BAF nuclear assembly factor 1 (BANF1) in Felis catus

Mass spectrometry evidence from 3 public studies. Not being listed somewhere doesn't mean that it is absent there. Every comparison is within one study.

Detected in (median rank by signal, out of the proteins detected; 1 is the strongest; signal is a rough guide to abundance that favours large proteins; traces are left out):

- oocytes	no. 350 of 3200 (1 study)
- connective tissue	no. 300 of 1800 (1 study)
- skeletal muscle	no. 500 of 2100 (1 study)
- blood serum	no. 760 of 1600 (1 study)